== Bacillus subtilis D-3-phosphoglycerate dehydrogenase (serA) ==

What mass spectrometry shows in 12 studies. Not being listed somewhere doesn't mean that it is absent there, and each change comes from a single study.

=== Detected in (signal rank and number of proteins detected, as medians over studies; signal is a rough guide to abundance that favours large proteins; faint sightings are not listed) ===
- pellicle biofilm  rank 10 of 2500 (1 study)
- spores and germinating cells  rank 180 of 1500 (1 study)
- cultured cells  rank 330 of 1700 (7 studies, 25 to 530)
- spores  rank 390 of 1300 (1 study)

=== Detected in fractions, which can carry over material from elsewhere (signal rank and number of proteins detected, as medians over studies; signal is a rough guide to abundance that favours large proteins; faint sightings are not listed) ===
- cultured cells, cytosol  rank 90 of 930 (2 studies, 36 to 140)
- cultured cells, soluble fraction  rank 270 of 1700 (1 study)

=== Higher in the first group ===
- Bacillus subtilis PY79 wild-type cells; 3% ethanol (60 min) vs untreated: 2.2x (n=3)
- Bacillus subtilis PY79 cells with clean deletion of rsbRA-rsbS and all other stressosome components; 3% ethanol (60 min) vs untreated, in stressosome deletion strain: 1.7x (n=3)
- Bacillus subtilis PY79 cells with stop codons in rsbRA and rsbS and deletion of other stressosome components; 3% ethanol (60 min) vs untreated, in rsbRA/rsbS stop-codon strain: 1.7x (n=3)
- Bacillus subtilis cultures grown in LB medium at 37 °C; 30 min at 54 °C vs before heat shock, wild type: 1.7x (n=3)
- Bacillus subtilis cultures grown in LB medium at 37 °C; 60 min at 54 °C vs before heat shock, wild type: 2.5x (n=3)
- Bacillus subtilis 168 cells grown in LB; transition phase vs late exponential phase, ymcA deletion: 1.6x (n=4)

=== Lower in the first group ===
- Bacillus subtilis cultures grown in LB medium at 37 °C; ymcA deletion vs wild type, 60 min after shift to 54 °C: 3.1x (n=3)
- Bacillus subtilis 168 cells grown in LB; ymcA deletion vs wild type, late exponential phase: 7.1x (n=4)